# Glycine max LOC100789942, ADP/ATP translocase

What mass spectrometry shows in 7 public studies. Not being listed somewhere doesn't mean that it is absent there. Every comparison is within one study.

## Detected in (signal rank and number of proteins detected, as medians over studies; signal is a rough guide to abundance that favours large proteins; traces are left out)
- root	#37 of 5500 (1 study)
- radicle	#40 of 3100 (1 study)
- leaf	#290 of 1900 (3 studies, 81 to 470)
- tofu	#550 of 1300 (1 study)
- miso (microbial community with Glycine max)	#730 of 1200 (1 study)
- alternative protein food	#1800 of 4300 (1 study)